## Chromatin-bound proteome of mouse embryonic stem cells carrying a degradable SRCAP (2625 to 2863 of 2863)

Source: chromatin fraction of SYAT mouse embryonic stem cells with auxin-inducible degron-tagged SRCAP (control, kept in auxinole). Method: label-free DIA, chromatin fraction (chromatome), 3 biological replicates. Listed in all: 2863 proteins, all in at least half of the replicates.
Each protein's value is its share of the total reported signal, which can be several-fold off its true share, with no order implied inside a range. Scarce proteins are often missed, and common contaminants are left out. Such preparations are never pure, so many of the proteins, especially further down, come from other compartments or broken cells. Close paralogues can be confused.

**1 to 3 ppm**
Abl1 (Tyrosine-protein kinase ABL1): annotated in: cytoplasm and cytoskeleton; Actn1 (Alpha-actinin-1): annotated in: cytoplasm and cytoskeleton; Actr10 (Actin-related protein 10): annotated in: cytoplasm and cytoskeleton; Aff3 (AF4/FMR2 family member 3): annotated in: nucleus; Afg3l2 (Mitochondrial inner membrane m-AAA protease component AFG3L2): annotated in: mitochondrion; Aim2 (Interferon-inducible protein AIM2): annotated in: cytoplasm and inflammasome; Akr1a1 (Aldo-keto reductase family 1 member A1): annotated in: cytoplasm and cytosol; Aldh2 (Aldehyde dehydrogenase, mitochondrial): annotated in: mitochondrion; Ankrd27 (Ankyrin repeat domain-containing protein 27): annotated in: early endosome and late endosome; Anks1a (Ankyrin repeat and SAM domain-containing protein 1A): annotated in: cytoplasm and cell projection; Arhgap23 (Rho GTPase-activating protein 23); Arhgap32 (Rho GTPase-activating protein 32): annotated in: postsynaptic density and cell projection; Arhgef18 (Rho guanine nucleotide exchange factor 18): annotated in: cytoplasm and cytoskeleton; Arl14ep (ARL14 effector protein): annotated in: cytoplasm; Armc10 (Armadillo repeat-containing protein 10): annotated in: endoplasmic reticulum and mitochondrion; Arvcf (Splicing regulator ARVCF): annotated in: cell junction and adherens junction; Atp5pb (ATP synthase peripheral stalk subunit b, mitochondrial): annotated in: mitochondrion; Atp6v1g1 (V-type proton ATPase subunit G 1): annotated in: apical cell membrane; Atr (Serine/threonine-protein kinase ATR): annotated in: nucleus and chromosome; Bag1 (BAG family molecular chaperone regulator 1): annotated in: nucleus and cytoplasm; Bax (Apoptosis regulator BAX): annotated in: mitochondrion and cytoplasm.
Bcas3 (BCAS3 microtubule associated cell migration factor): annotated in: nucleus and cytoplasm; Btf3l4 (Transcription factor BTF3 homolog 4); Cbr1 (Carbonyl reductase [NADPH] 1): annotated in: cytoplasm; Cdk17 (Cyclin-dependent kinase 17); Cdt1 (DNA replication factor Cdt1): annotated in: nucleus and chromosome; Cemip2 (Cell surface hyaluronidase): annotated in: cell membrane; Cep170 (Centrosomal protein of 170 kDa): annotated in: cytoplasm and cytoskeleton; Cep95 (Centrosomal protein of 95 kDa): annotated in: cytoplasm and cytoskeleton; Cip2a (Protein CIP2A): annotated in: cytoplasm and chromosome; Clic1 (Chloride intracellular channel protein 1): annotated in: nucleus and cytoplasm; Copb1 (Coatomer subunit beta): annotated in: cytoplasm and Golgi; Cramp1 (Protein cramped-like): annotated in: nucleus; Cul1 (Cullin-1); Dars2 (Aspartate--tRNA ligase, mitochondrial): annotated in: mitochondrion; Dbt (Lipoamide acyltransferase component of branched-chain alpha-keto acid dehydrogenase complex, mitochondrial): annotated in: mitochondrion; Dlc1 (Rho GTPase-activating protein 7): annotated in: cytoplasm and cell junction; Dmtn (Dematin): annotated in: cytoplasm and cytosol; Dnajc19 (Mitochondrial import inner membrane translocase subunit TIM14): annotated in: mitochondrion; Drap1 (Dr1-associated corepressor): annotated in: nucleus; Dtl (Denticleless protein homolog): annotated in: nucleus and cytoplasm; E2f6 (Transcription factor E2F6): annotated in: nucleus.
Ecpas (Proteasome adapter and scaffold protein ECM29): annotated in: endoplasmic reticulum and endosome; Eif2b4 (Translation initiation factor eIF2B subunit delta): annotated in: cytoplasm and cytosol; Emc2 (ER membrane protein complex subunit 2): annotated in: endoplasmic reticulum; Eomes (Eomesodermin homolog): annotated in: nucleus; Epb41l2 (Band 4.1-like protein 2): annotated in: cytoplasm and cytoskeleton; Eppk1 (Epiplakin): annotated in: cytoplasm and cytoskeleton; Fam83h (Protein FAM83H): annotated in: cytoplasm and cytoskeleton; Farp1 (FERM, ARHGEF and pleckstrin domain-containing protein 1): annotated in: cell membrane and synapse; Fkbp9 (Peptidyl-prolyl cis-trans isomerase FKBP9): annotated in: endoplasmic reticulum; Fundc2 (FUN14 domain-containing protein 2): annotated in: mitochondrion and nucleus; Gadd45gip1 (Large ribosomal subunit protein mL64): annotated in: mitochondrion and nucleus; Ggnbp2 (Gametogenetin-binding protein 2): annotated in: cytoplasmic vesicle; Gpi (Glucose-6-phosphate isomerase): annotated in: cytoplasm and secreted; Grpel1 (GrpE protein homolog 1, mitochondrial): annotated in: mitochondrion; Gtf2h2 (General transcription factor IIH subunit 2): annotated in: nucleus; Haus1 (HAUS augmin-like complex subunit 1): annotated in: cytoplasm and cytoskeleton; Hexim2 (Protein HEXIM2): annotated in: nucleus; Hip1 (Huntingtin-interacting protein 1): annotated in: cytoplasm and nucleus; Jmjd6 (Bifunctional arginine demethylase and lysyl-hydroxylase JMJD6): annotated in: nucleus and nucleoplasm; Kif15 (Kinesin-like protein KIF15): annotated in: cytoplasm and cytoskeleton; Kif1a (Kinesin-like protein KIF1A): annotated in: cytoplasm and cytoskeleton.
Klhdc4 (Kelch domain-containing protein 4); Lars1 (Leucine--tRNA ligase, cytoplasmic): annotated in: cytoplasm; Lin9 (Protein lin-9 homolog): annotated in: nucleus and nucleoplasm; Lrch4 (Leucine-rich repeat and calponin homology domain-containing protein 4): annotated in: cell membrane; Mapre1 (Microtubule-associated protein RP/EB family member 1): annotated in: cytoplasm and cytoskeleton; Mat2b (Methionine adenosyltransferase 2 subunit beta); Med23 (Mediator of RNA polymerase II transcription subunit 23): annotated in: nucleus; Mex3a (Mex3 RNA-binding family member A); Mia2 (Melanoma inhibitory activity protein 2): annotated in: endoplasmic reticulum; Mnt (Max-binding protein MNT): annotated in: nucleus; Mtpn (Myotrophin): annotated in: cytoplasm and nucleus; Mvd (Diphosphomevalonate decarboxylase): annotated in: cytoplasm; Nadk2 (NAD kinase 2, mitochondrial): annotated in: mitochondrion; Ndel1 (Nuclear distribution protein nudE-like 1): annotated in: cytoplasm and cytoskeleton; Nek1 (Serine/threonine-protein kinase Nek1): annotated in: nucleus and cytoplasm; Nipsnap1 (Protein NipSnap homolog 1): annotated in: mitochondrion; Nsfl1c (NSFL1 cofactor p47): annotated in: nucleus and Golgi; Nucks1 (Nuclear ubiquitous casein and cyclin-dependent kinase substrate 1): annotated in: nucleus and chromosome; Nxt1 (NTF2-related export protein 1): annotated in: nucleus and cytoplasm; Ocrl (Inositol polyphosphate 5-phosphatase OCRL): annotated in: cytoplasmic vesicle and phagosome membrane; Opa1 (Dynamin-like GTPase OPA1, mitochondrial): annotated in: mitochondrion.
Pcif1 (mRNA (2'-O-methyladenosine-N(6)-)-methyltransferase): annotated in: nucleus; Pdcd6ip (Programmed cell death 6-interacting protein): annotated in: cytoplasm and cytosol; Pex1 (Peroxisomal ATPase PEX1): annotated in: cytoplasm and cytosol; Pik3c3 (Phosphatidylinositol 3-kinase catalytic subunit type 3): annotated in: midbody and late endosome; Plekha1 (Pleckstrin homology domain-containing family A member 1): annotated in: cytoplasm and cell membrane; Pls1 (Plastin-1): annotated in: cytoplasm and cell projection; Pmvk (Phosphomevalonate kinase): annotated in: cytoplasm and cytosol; Polrmt (DNA-directed RNA polymerase, mitochondrial): annotated in: mitochondrion; Ppfia1 (Ppfia1 protein); Ppfibp1 (Liprin-beta-1): annotated in: cytoplasm and cell cortex; Ppp1r9b (Neurabin-2): annotated in: cytoplasm and cytoskeleton; Ppp6c (Serine/threonine-protein phosphatase 6 catalytic subunit): annotated in: mitochondrion and cytoplasm; Prpsap1 (Phosphoribosyl pyrophosphate synthase-associated protein 1); Ptpn6 (Tyrosine-protein phosphatase non-receptor type 6): annotated in: cytoplasm and nucleus; Q922M7 (Ashwin): annotated in: nucleus; Qars1 (Glutamine--tRNA ligase): annotated in: cytoplasm and cytosol; Rab5c (Ras-related protein Rab-5C): annotated in: cell membrane and early endosome membrane; Rab8a (Ras-related protein Rab-8A): annotated in: cell membrane and Golgi; Rhbdf1 (Inactive rhomboid protein 1): annotated in: endoplasmic reticulum and Golgi; Rnf168 (E3 ubiquitin-protein ligase RNF168): annotated in: nucleus; Rock1 (Rho-associated protein kinase 1): annotated in: cytoplasm and cytoskeleton.
Rpn2 (Dolichyl-diphosphooligosaccharide--protein glycosyltransferase subunit 2): annotated in: endoplasmic reticulum; Sec23b (Protein transport protein Sec23B): annotated in: cytoplasmic vesicle and copii-coated vesicle membrane; Senp2 (Sentrin-specific protease 2): annotated in: nucleus and nuclear pore complex; Senp7 (Sentrin-specific protease 7): annotated in: cytoplasm; Setd3 (Actin-histidine N-methyltransferase): annotated in: cytoplasm and nucleus; Shroom3 (Protein Shroom3): annotated in: cell junction and adherens junction; Sipa1l1 (Signal-induced proliferation-associated 1-like protein 1): annotated in: cytoplasm and cytoskeleton; Sipa1l3 (Signal-induced proliferation-associated 1-like protein 3): annotated in: apical cell membrane; Smyd3 (Histone-lysine N-methyltransferase SMYD3): annotated in: cytoplasm and nucleus; Snrnp48 (U11/U12 small nuclear ribonucleoprotein 48 kDa protein): annotated in: nucleus; Sos1 (Son of sevenless homolog 1); Spag9 (C-Jun-amino-terminal kinase-interacting protein 4): annotated in: cytoplasm and perinuclear region; Ssr3 (Translocon-associated protein subunit gamma): annotated in: endoplasmic reticulum; Stau2 (Double-stranded RNA-binding protein Staufen homolog 2): annotated in: cytoplasm and nucleus; Stx5 (Syntaxin-5): annotated in: endoplasmic reticulum and Golgi; Stxbp3 (Syntaxin-binding protein 3): annotated in: cytoplasm and cytosol; Svil (Supervillin): annotated in: cell membrane and cytoplasm; Tacc3 (Transforming acidic coiled-coil-containing protein 3): annotated in: cytoplasm and cytoskeleton; Taf5 (Transcription initiation factor TFIID subunit 5): annotated in: nucleus; Tamm41 (Phosphatidate cytidylyltransferase, mitochondrial): annotated in: mitochondrion; Tom1 (Target of Myb1 membrane trafficking protein): annotated in: cytoplasm and endosome membrane.
Tomm34 (Mitochondrial import receptor subunit TOM34): annotated in: cytoplasm and mitochondrion; Trim32 (E3 ubiquitin-protein ligase TRIM32): annotated in: cytoplasm; Tro (Trophinin); Trp53 (Cellular tumor antigen p53); Ttc13 (Tetratricopeptide repeat domain 13); Tubgcp6 (Gamma-tubulin complex component 6): annotated in: cytoplasm and cytoskeleton; Ube2e3 (Ubiquitin-conjugating enzyme E2 E3): annotated in: nucleus and cytoplasm; Ubfd1 (Ubiquitin domain-containing protein UBFD1); Usp15 (Ubiquitin carboxyl-terminal hydrolase 15): annotated in: cytoplasm and nucleus; Usp9x (Ubiquitin carboxyl-terminal hydrolase 9X): annotated in: cytoplasm and cytosol; Vcpip1 (Deubiquitinating protein VCPIP1): annotated in: nucleus and cytoplasm; Zfp11 (Zinc finger protein 11): annotated in: nucleus; Zfp57 (Zinc finger protein 57): annotated in: nucleus; Zfp729b (AA987161 protein); Zfp87 (Zinc finger protein 87); Zfp958 (Zinc finger protein 958).

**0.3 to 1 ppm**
Aars2 (Alanine--tRNA ligase, mitochondrial): annotated in: mitochondrion; Amotl2 (Angiomotin-like protein 2): annotated in: recycling endosome and cytoplasm; Anapc13 (Anaphase-promoting complex subunit 13): annotated in: nucleus; Ank3 (Ankyrin-3): annotated in: cytoplasm and cytoskeleton; Ap2s1 (AP-2 complex subunit sigma): annotated in: cell membrane and membrane; Apool (MICOS complex subunit Mic27): annotated in: mitochondrion; Arf6 (ADP-ribosylation factor 6): annotated in: cytoplasm and cytosol; Arhgap19 (Rho GTPase-activating protein 19); Arpc3 (Actin-related protein 2/3 complex subunit 3): annotated in: cytoplasm and cytoskeleton; Atp11b (Phospholipid-transporting ATPase IF): annotated in: recycling endosome membrane and early endosome; Bzw2 (eIF5-mimic protein 1): annotated in: cytoplasm; Cetn2 (Centrin-2): annotated in: cytoplasm and cytoskeleton; Chtf18 (Chromosome transmission fidelity protein 18 homolog): annotated in: nucleus; Cog2 (Conserved oligomeric Golgi complex subunit 2): annotated in: Golgi; Cpd (Carboxypeptidase D): annotated in: cell membrane; Dctn5 (Dynactin subunit 5): annotated in: cytoplasm and cytoskeleton; Decr1 (2,4-dienoyl-CoA reductase [(3E)-enoyl-CoA-producing], mitochondrial): annotated in: mitochondrion; Dgke (Diacylglycerol kinase epsilon): annotated in: membrane and cytoplasm; Dhcr7 (7-dehydrocholesterol reductase): annotated in: endoplasmic reticulum; Edrf1 (Erythroid differentiation-related factor 1): annotated in: nucleus; Elmo1 (Engulfment and cell motility protein 1): annotated in: cytoplasm and cell membrane; Emc3 (ER membrane protein complex subunit 3): annotated in: endoplasmic reticulum; Epb41 (Protein 4.1): annotated in: nucleus and cytoplasm; Esyt1 (Extended synaptotagmin-1): annotated in: endoplasmic reticulum and cell membrane; Etfb (Electron transfer flavoprotein subunit beta): annotated in: mitochondrion; Fbxo5 (F-box only protein 5): annotated in: nucleus and cytoplasm; Fgd1 (FYVE, RhoGEF and PH domain-containing protein 1): annotated in: cytoplasm and cell projection.
Flii (Protein flightless-1 homolog): annotated in: nucleus and cytoplasm; Fmnl3 (Formin-like protein 3): annotated in: cytoplasm and cell membrane; Gdi2 (Rab GDP dissociation inhibitor beta): annotated in: cytoplasm and membrane; Gen1 (Flap endonuclease GEN homolog 1): annotated in: nucleus; Glod4 (Glyoxalase domain-containing protein 4): annotated in: mitochondrion; Golm1 (Golgi membrane protein 1): annotated in: Golgi; Grb7 (Growth factor receptor-bound protein 7): annotated in: cytoplasm and cell projection; Gspt2 (Eukaryotic peptide chain release factor GTP-binding subunit ERF3B): annotated in: cytoplasm; Gsto1 (Glutathione S-transferase omega-1): annotated in: cytoplasm and cytosol; Haus7 (HAUS augmin-like complex subunit 7): annotated in: cytoplasm and cytoskeleton; Hcfc2 (Host cell factor 2): annotated in: cytoplasm and nucleus; Ift27 (Intraflagellar transport protein 27 homolog): annotated in: cell projection and cilium; Ilkap (Integrin-linked kinase-associated serine/threonine phosphatase 2C): annotated in: cytoplasm; Ing1 (Inhibitor of growth protein 1): annotated in: nucleus; Ipo5 (Importin-5): annotated in: cytoplasm and nucleus; Ipo9 (Importin-9): annotated in: cytoplasm and nucleus; Katnb1 (Katanin p80 WD40 repeat-containing subunit B1): annotated in: cytoplasm and cytoskeleton; Maoa (Amine oxidase [flavin-containing] A): annotated in: mitochondrion; Mdh2 (Malate dehydrogenase, mitochondrial): annotated in: mitochondrion; Morc1 (MORC family CW-type zinc finger protein 1): annotated in: nucleus; Mrpl23 (Large ribosomal subunit protein uL23m): annotated in: mitochondrion; Mrpl41 (Large ribosomal subunit protein mL41): annotated in: mitochondrion; Msto1 (Protein misato homolog 1): annotated in: mitochondrion and cytoplasm; Mtmr2 (Phosphatidylinositol-3,5-bisphosphate 3-phosphatase MTMR2): annotated in: cytoplasm and early endosome membrane; Mtor (Serine/threonine-protein kinase mTOR): annotated in: lysosome and endoplasmic reticulum; Myo5a (Unconventional myosin-Va); Nfya (Nuclear transcription factor Y subunit alpha): annotated in: nucleus.
Nid2 (Nidogen-2): annotated in: secreted and extracellular space; Nploc4 (Nuclear protein localization protein 4 homolog): annotated in: cytoplasm and cytosol; Nrip1 (Nuclear receptor-interacting protein 1): annotated in: nucleus; Nudcd3 (NudC domain-containing protein 3); Paip2b (Polyadenylate-binding protein-interacting protein 2B); Papola (Poly(A) polymerase alpha): annotated in: nucleus; Picalm (Phosphatidylinositol-binding clathrin assembly protein): annotated in: cell membrane and membrane; Plpbp (Pyridoxal phosphate homeostasis protein); Polr2d (DNA-directed RNA polymerase II subunit RPB4): annotated in: nucleus; Ppa1 (Inorganic pyrophosphatase): annotated in: cytoplasm; Ptk2b (Protein-tyrosine kinase 2-beta): annotated in: cytoplasm and perinuclear region; Rad54l2 (Helicase ARIP4): annotated in: nucleus; Ralgps2 (Ras-specific guanine nucleotide-releasing factor RalGPS2): annotated in: cytoplasm and cell membrane; Rdh13 (Retinol dehydrogenase 13): annotated in: mitochondrion; Scfd2 (Sec1 family domain-containing protein 2); Sec23a (Protein transport protein Sec23A): annotated in: cytoplasmic vesicle and copii-coated vesicle membrane; Secisbp2 (Selenocysteine insertion sequence-binding protein 2): annotated in: cytoplasm and nucleus; Shroom4 (Protein Shroom4): annotated in: cytoplasm and cytoskeleton; Smad1 (Mothers against decapentaplegic homolog 1): annotated in: cytoplasm and nucleus; Sox13 (Transcription factor SOX-13): annotated in: nucleus and cytoplasm; Spag5 (Sperm-associated antigen 5): annotated in: cytoplasm and cytoskeleton; Srgap2 (SLIT-ROBO Rho GTPase-activating protein 2): annotated in: cell membrane and cell projection; Stim1 (Stromal interaction molecule 1): annotated in: cell membrane and endoplasmic reticulum; Stk24 (Serine/threonine-protein kinase 24): annotated in: cytoplasm and nucleus; Stn1 (CST complex subunit STN1): annotated in: nucleus and chromosome; Taf2 (Transcription initiation factor TFIID subunit 2): annotated in: nucleus; Tbc1d10b (TBC1 domain family member 10B): annotated in: cytoplasm.
Tpst1 (Protein-tyrosine sulfotransferase 1): annotated in: Golgi; Ttc5 (Tetratricopeptide repeat protein 5): annotated in: nucleus and cytoplasm; Txnl1 (Thioredoxin-like protein 1): annotated in: cytoplasm and nucleus; Ufsp2 (Ufm1-specific protease 2): annotated in: endoplasmic reticulum and cytoplasm; Usp6nl (USP6 N-terminal-like protein): annotated in: Golgi and cytoplasmic vesicle; Ythdc2 (3'-5' RNA helicase YTHDC2): annotated in: cytoplasm and perinuclear region; Znf385a (Zinc finger protein 385A): annotated in: cytoplasm and nucleus.

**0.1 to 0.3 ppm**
Anxa7 (Annexin A7); Dync1i2 (Cytoplasmic dynein 1 intermediate chain 2): annotated in: cytoplasm and cytoskeleton; Otx2 (Homeobox protein OTX2): annotated in: nucleus; Pdcd6 (Programmed cell death protein 6): annotated in: endoplasmic reticulum and cytoplasmic vesicle; Rpp25l (Ribonuclease P protein subunit p25-like protein): annotated in: nucleus; Tmod3 (Tropomodulin-3): annotated in: cytoplasm and cytoskeleton.

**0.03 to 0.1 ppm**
Cdk5rap1 (Mitochondrial tRNA methylthiotransferase CDK5RAP1): annotated in: mitochondrion; Gtpbp6 (Putative GTP-binding protein 6); Odr4 (Protein odr-4 homolog): annotated in: membrane.